EPHA1, receptor protein-tyrosine kinase in Sus scrofa

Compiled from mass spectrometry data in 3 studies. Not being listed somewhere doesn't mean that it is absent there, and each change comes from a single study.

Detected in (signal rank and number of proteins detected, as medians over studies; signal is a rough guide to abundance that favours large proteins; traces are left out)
- lung [#2000 of 6100 (1 study)]
- anterior pituitary cells [#3400 of 6400 (1 study)]
- pancreatic ductal organoids [#4500 of 8300 (1 study)]